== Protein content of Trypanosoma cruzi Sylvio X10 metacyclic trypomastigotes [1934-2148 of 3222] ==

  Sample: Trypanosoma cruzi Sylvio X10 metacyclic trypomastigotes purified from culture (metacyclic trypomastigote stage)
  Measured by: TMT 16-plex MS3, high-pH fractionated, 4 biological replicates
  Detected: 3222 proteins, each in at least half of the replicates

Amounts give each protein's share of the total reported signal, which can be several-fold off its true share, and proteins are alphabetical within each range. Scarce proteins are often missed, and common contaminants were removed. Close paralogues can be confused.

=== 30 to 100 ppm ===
Gene,Protein id,Protein
AdK5,Q6QT31,Adenylate kinase 5
C3747_10g952c,A0A2V2VW33,40S ribosomal protein S26
C3747_112g146,A0A2V2WIT5,non-specific serine/threonine protein kinase
C3747_113g88,A0A2V2WDF1,"Leucine-rich repeat, ribonuclease inhibitor subtype domain-containing protein"
C3747_115g107,A0A2V2WF56,Fibronectin type-III domain-containing protein
C3747_133g203c,A0A2V2W9W3,Putative calpain-like cysteine peptidase
C3747_137g71,A0A2V2WA81,Serine/threonine-protein phosphatase
C3747_144g140,A0A2V2VUU8,Elongation factor 1-alpha
C3747_14g197,A0A2V2XBR2,START domain-containing protein
C3747_14g68,A0A2V2XBR0,Multicopper oxidase
C3747_158g74,A0A2V2W792,NUP-1 protein
C3747_193g25,A0A2V2VZT3,Putative ubiquitin hydrolase
C3747_1g172,A0A2V2XMK5,Protein kinase A catalytic subunit 3
C3747_1g766,A0A2V2XVF9,Serine aminopeptidase S33 domain-containing protein
C3747_207g110,A0A2V2W194,Cystathionine beta-synthase
C3747_230g57,A0A2V2VPF9,Spindle pole body component
C3747_234g20,A0A2V2VS18,Putative Cytochrome oxidase c subunit VIb
C3747_249g4,A0A2V2VKJ6,Uncharacterized protein
C3747_258g5,A0A2V2VMI5,Ankyrin repeat protein
C3747_29g243,A0A2V2X4J3,Putative Alpha/beta hydrolase family
C3747_2g535,A0A2V2XN46,AP complex subunit sigma
C3747_322g12,A0A2V2V7M7,B30.2/SPRY domain-containing protein
C3747_324g15,A0A2V2V786,Methyltransferase type 11 domain-containing protein
C3747_329g19,A0A2V2V6M6,Choline/carnitine acyltransferase domain-containing protein
C3747_357g20,A0A2V2V232,Putative Tob55
C3747_40g133,A0A2V2V3D5,Small ribosomal subunit protein uS5 C-terminal domain-containing protein
C3747_42g157,A0A2V2X136,mitogen-activated protein kinase kinase
C3747_47g127,A0A2V2WZ46,Uncharacterized protein
C3747_47g274,A0A2V2VV25,Uncharacterized protein
C3747_4g721,A0A2V2XQL6,protein disulfide-isomerase
C3747_60g123,A0A2V2WS03,adenylate kinase
C3747_70g81,A0A2V2WP05,"Putative ADP-ribosylation factor-like 2, arl2"
C3747_7g306,A0A2V2XIE0,Putative dual specificity protein phosphatase
C3747_91g74,A0A2V2UXP2,Putative RNA editing complex protein
C3747_9g218,A0A2V2XGS5,"Pumilio-repeat, RNA-binding protein"
C4B63_10g451,A0A2V2VU94,Phosphate transporter
C4B63_10g516,A0A2V2VU10,Putative syntaxin
C4B63_111g29,A0A2V2URA8,UBX domain-containing protein
C4B63_111g47,A0A2V2UVC6,non-specific serine/threonine protein kinase
C4B63_112g17,A0A2V2URM7,FIST domain-containing protein
C4B63_113g34,A0A2V2UV20,Putative ABC transporter
C4B63_117g54,A0A2V2UUP5,Dynein axonemal assembly factor 10
C4B63_11g16,A0A2V2VT80,Transmembrane protein
C4B63_11g57,A0A2V2VQI5,D-alanyl-glycyl endopeptidase-like protein
C4B63_128g242c,A0A2V2USR0,Dynein light chain
C4B63_12g192,A0A2V2VTG9,Uncharacterized protein
C4B63_12g219,A0A2V2VVV9,AP complex subunit beta
C4B63_137g49,A0A2V2VZD3,Uncharacterized protein
C4B63_143g33,A0A2V2UNM5,Putative inorganic polyphosphate/ATP-NAD kinase
C4B63_14g62,A0A2V2VNK0,Putative kinetoplast DNA-associated protein
C4B63_14g78,A0A2V2VMT6,Putative Mechanosensitive ion channel MscS
C4B63_16g176,A0A2V2VLP6,Neutral sphingomyelinase activation associated factor-like protein
C4B63_16g273,A0A2V2VLQ4,Putative cysteine proteinase
C4B63_17g71,A0A2V2UHJ7,ethanolamine-phosphate cytidylyltransferase
C4B63_189g13,A0A2V2UQ71,Putative surface antigen 2 (CA-2)
C4B63_18g210,A0A2V2VMR4,Translocon-associated protein subunit beta
C4B63_19g181,A0A2V2VM71,Ribosomal protein L23
C4B63_208g37,A0A2V2UNH6,Putative kinetoplast DNA-associated protein
C4B63_20g41,A0A2V2VKV3,RNA helicase
C4B63_21g247,A0A2V2VJY0,NUP-1 protein
C4B63_21g86,A0A2V2VMU2,Glutamic acid rich protein
C4B63_22g77,A0A2V2VJ49,Uncharacterized protein
C4B63_22g87,A0A2V2VJ63,Transcription elongation factor 1 homolog
C4B63_230g14,A0A2V2UJN8,Thioesterase
C4B63_23g191,A0A2V2VG04,EF-hand domain-containing protein
C4B63_23g234,A0A2V2VFE8,Putative inosine-adenosine-guanosine-nucleosidehydrolase
C4B63_24g191,A0A2V2VF36,Deoxyhypusine hydroxylase
C4B63_24g194,A0A2V2VES5,Putative microtubule-associated protein
C4B63_253g14,A0A2V2UIN8,Uncharacterized protein
C4B63_26g267,A0A2V2VDU5,Sulfhydryl oxidase
C4B63_279g8,A0A2V2UL95,Ubiquitin carboxyl-terminal hydrolase
C4B63_27g197,A0A2V2VGG4,Uncharacterized protein
C4B63_29g175,A0A2V2VC96,Uncharacterized protein
C4B63_29g6,A0A2V2VBQ7,Methyltransferase domain-containing protein
C4B63_2g350,A0A2V2W2W6,Putative Lsm12 protein
C4B63_2g362,A0A2V2W3M2,PH domain-containing protein
C4B63_2g38,A0A2V2W107,Uncharacterized protein
C4B63_2g54,A0A2V2W1Y2,Pru domain-containing protein
C4B63_30g242,A0A2V2VBI1,peptidyl-tRNA hydrolase
C4B63_31g46,A0A2V2VAM6,Structural maintenance of chromosomes protein
C4B63_32g21,A0A2V2VDN9,START domain-containing protein
C4B63_32g47,A0A2V2VAH4,RRM domain-containing protein
C4B63_331g5,A0A2V2UHC7,Hexosyltransferase
C4B63_339g2,A0A2V2UH60,Putative cytidine deaminase-like protein
C4B63_361g14,A0A2V2UGS5,Nucleoside 2-deoxyribosyltransferase
C4B63_37g414,A0A2V2VA57,Putative retrotransposon hot spot (RHS) protein
C4B63_40g31,A0A2V2V8Y1,Putative actin-like protein
C4B63_427g1,A0A2V2UGA4,Ribosome recycling factor domain-containing protein
C4B63_42g245,A0A2V2V7S9,Protein YIPF
C4B63_42g269,A0A2V2V4R8,"Putative retrotransposon hot spot protein (RHS,)"
C4B63_43g197,A0A2V2V5C0,Flagellum attachment zone protein 6
C4B63_44g211,A0A2V2V4U4,Mevalonate kinase
C4B63_45g202,A0A2V2V9V8,Leishmanolysin-like peptidase
C4B63_45g211,A0A2V2V7N8,"Putative acyl-CoA dehydrogenase, mitochondrial"
C4B63_48g23,A0A2V2V351,nicotinate phosphoribosyltransferase
C4B63_49g113,A0A2V2V1X7,F-box and WD40 domain containing protein
C4B63_50g6,A0A2V2V261,Conserved oligomeric Golgi complex subunit 7
C4B63_51g98,A0A2V2V495,Guanine nucleotide-binding protein subunit beta-like protein
C4B63_52g35,A0A2V2V210,RNA uridylyltransferase
C4B63_55g246c,A0A2V2V6F0,LSM domain-containing protein
C4B63_57g101,A0A2V2V025,ENTH domain-containing protein
C4B63_57g123,A0A2V2UZY5,Uncharacterized protein
C4B63_63g10,A0A2V2UYP4,Elks delta-like protein
C4B63_63g41,A0A2V2UYF1,"Putative replication factor C, subunit 3"
C4B63_6g259,A0A2V2VXG8,Translation initiation factor eIF2B subunit gamma
C4B63_6g499,A0A2V2W1U9,Protein kinase domain-containing protein
C4B63_76g58,A0A2V2UYI4,Tripartite attachment complex protein 102
C4B63_7g318,A0A2V2VV45,Peroxisomal ATPase PEX1
C4B63_7g380,A0A2V2VVE2,non-specific serine/threonine protein kinase
C4B63_7g396,A0A2V2VUG8,Uncharacterized protein
C4B63_83g70,A0A2V2UXI6,Uncharacterized protein
C4B63_84g56,A0A2V2UUR4,Surface membrane protein
C4B63_87g5,A0A2V2UUA4,Transmembrane 9 superfamily member
C4B63_8g490,A0A2V2VV96,RRM domain-containing protein
C4B63_8g560,A0A2V2VWR9,adenine phosphoribosyltransferase
C4B63_9g395,A0A2V2VVY9,Flagellar attachment zone protein 1 conserved domain-containing protein
C4B63_9g456,A0A2V2VSY5,Putative AMP deaminase
CPSF30,Q6BCA8,Cleavage polyadenylation specificity factor CPSF30
ECC02_001029,A0A7J6YGW2,Uncharacterized protein
ECC02_002618,A0A7J6YCQ5,AAA+ ATPase domain-containing protein
ECC02_005432,A0A7J6Y4Z7,GAF domain-containing protein
ECC02_006710,A0A7J6Y0J1,Alanine racemase C-terminal domain-containing protein
ECC02_008895,A0A7J6XV76,Glutamate dehydrogenase
ECC02_012234,A0A7J6XKQ7,Retrotransposon hot spot (RHS) protein
MOQ_001810,K2NFB9,Serine aminopeptidase S33 domain-containing protein
MOQ_002385,K2N3Y1,Fibronectin type-III domain-containing protein
MOQ_004550,K2N0Z6,"Vesicle-associated membrane protein, putative"
MOQ_004828,K2N946,"Protein kinase, putative,serine/threonine protein kinase, putative"
MOQ_004963,K2MVT4,proline--tRNA ligase
MOQ_007661,K2M118,Phospholipid/glycerol acyltransferase domain-containing protein
Q9BK50,Q9BK50,Metaciclina III
Tc00.1047053409117.10,Q4CMJ0,Dynein light chain
Tc00.1047053410923.20,Q4CS11,"Retrotransposon hot spot (RHS) protein, putative"
Tc00.1047053455721.9,Q4CM35,"Cytochrome c oxidase subunit 10, putative"
Tc00.1047053459199.10,Q4CQ60,"Retrotransposon hot spot (RHS) protein, putative"
Tc00.1047053504147.160,Q4DZM9,"ADP-ribosylation factor-like protein, putative"
Tc00.1047053506213.40,Q4DC26,Leucine-rich repeat protein (LRRP)
Tc00.1047053506213.80,Q4DC23,"60S ribosomal protein L17, putative"
Tc00.1047053506563.210,Q4DQN5,"Calpain-like cysteine peptidase, putative"
Tc00.1047053506661.140,Q4DHX0,Potassium channel domain-containing protein
Tc00.1047053507077.50,Q4CW73,Double-stranded DNA-binding domain containing protein
Tc00.1047053507209.10,Q4D159,"Small nuclear ribonucleoprotein protein, putative"
Tc00.1047053507569.10,Q4CTC8,Flagellar Member 3
Tc00.1047053507681.150,Q4DW38,40S ribosomal protein S24
Tc00.1047053508231.174,Q4DW58,GTPase activating protein
Tc00.1047053508321.60,Q4CYH4,Dynamin N-terminal domain-containing protein
Tc00.1047053508661.20,Q4CX04,Ubiquitin-ribosomal protein eL40 fusion protein
Tc00.1047053508909.140,Q4E1L3,Uncharacterized protein
Tc00.1047053509065.90,Q4DHE8,DUF2817 domain-containing protein
Tc00.1047053509215.10,Q4D2H0,DNA polymerase
Tc00.1047053509429.59,Q4E0M4,Mucin-associated surface protein (MASP)
Tc00.1047053509859.10,Q4D4Y3,BAR domain-containing protein
Tc00.1047053509877.30,Q4CYZ1,"Guanine nucleotide-binding protein beta subunit-like protein, putative"
Tc00.1047053510073.50,Q4D9V0,"Elongation factor 1-gamma (EF-1-gamma), putative"
Tc00.1047053510291.30,Q4CTM3,"Protein phosphatase 2C-like, putative"
Tc00.1047053510329.170,Q4E3J6,Importin N-terminal domain-containing protein
Tc00.1047053510329.190,Q4E3J4,Uncharacterized protein
Tc00.1047053510777.20,Q4CNC1,aspartate--tRNA ligase
Tc00.1047053511281.59,Q4D9Z5,Signal recognition particle subunit SRP19
Tc00.1047053511285.40,Q4DHA2,Uncharacterized protein
Tc00.1047053511385.100,Q4DKG7,Uncharacterized protein
Tc00.1047053511511.159,Q4DT67,"Zinc-finger protein, putative"
Tc00.1047053511515.40,Q4CPR7,"Heat shock 70 kDa protein, mitochondrial, putative"
Tc00.1047053511635.60,Q4CTD3,Ankyrin repeat protein
TCDM_00017,V5BCM4,SET domain-containing protein
TCDM_00039,V5DUH5,Uncharacterized protein
TCDM_00269,V5C212,SET domain-containing protein
TCDM_00582,V5C0Y9,GRIP domain-containing protein
TCDM_00928,V5BVD3,Uncharacterized protein
TCDM_01477,V5B920,Ubiquitin hydrolase
TCDM_01651,V5DQF8,GTP-binding protein
TCDM_01841,V5BNE9,Transmembrane protein
TCDM_01851,V5BNF5,Peptidylprolyl isomerase
TCDM_02529,V5DMH6,Rab-GAP TBC domain-containing protein
TCDM_02587,V5BR69,Uncharacterized protein
TCDM_02632,V5BVX5,MORN repeat-containing protein 5
TCDM_02840,V5BKY3,ZFP family member
TCDM_02938,V5B558,Branchpoint-bridging protein
TCDM_03128,V5BUD4,DNA topoisomerase 2
TCDM_03244,V5BP43,Flagellum-adhesion glycoprotein
TCDM_03530,V5BTB9,PSP1 C-terminal domain-containing protein
TCDM_03980,V5BS04,Mucin-like glycoprotein
TCDM_04160,V5DI82,Mitochondrial RNA binding complex 1 subunit
TCDM_04168,V5DI87,RING-type E3 ubiquitin transferase
TCDM_04294,V5BLQ8,Uncharacterized protein
TCDM_04638,V5BG13,Uncharacterized protein
TCDM_04719,V5DGT0,Sarcoplasmic reticulum glycoprotein
TCDM_04724,V5DGT6,Endonuclease/exonuclease/phosphatase domain-containing protein
TCDM_04753,V5BQ12,Uncharacterized protein
TCDM_04768,V5BFP9,dihydrolipoyllysine-residue acetyltransferase
TCDM_04969,V5BF34,CNH domain-containing protein
TCDM_05287,V5BEJ2,Uncharacterized protein
TCDM_05371,V5BJ44,Signal recognition particle subunit SRP72
TCDM_06112,V5BCS0,ABC transporter
TCDM_07301,V5BJH2,LysM domain-containing protein
TCDM_07377,V5BEV5,Trichohyalin
TCDM_07411,V5AUL7,Protein kinase domain-containing protein
TCDM_07681,V5B9H5,C2 NT-type domain-containing protein
TCDM_07755,V5ATV5,DUF4200 domain-containing protein
TCDM_08155,V5D8S7,Glycosomal membrane protein
TCDM_08267,V5BCJ8,Importin N-terminal domain-containing protein
TCDM_08327,V5ASJ5,KIF-binding protein
TCDM_08489,V5B7S2,Uncharacterized protein
TCDM_08618,V5B7G1,poly(A)-specific ribonuclease
TCDM_08786,V5ARI9,Uncharacterized protein
TCDM_09596,V5B9J9,Calpain catalytic domain-containing protein
TCDM_09604,V5BE49,Pep3/Vps18/deep orange beta-propeller domain-containing protein
TCDM_10294,V5B3D2,Transcription elongation factor SPT6
TCDM_10749,V5ALR9,Retrotransposon hot spot (RHS) protein
TCDM_13853,V5B1H0,Signal peptidase complex catalytic subunit SEC11
TCDM_13978,V5DP02,Translation machinery associated TMA7
TCDM_14114,V5BTL0,Iron-sulfur cluster assembly protein
TCDM_14244,V5BJZ6,Poly-zinc finger protein 2
TCDM_14410,V5BFT8,Uncharacterized protein
TCDM_14490,V5B8J0,QA-SNARE protein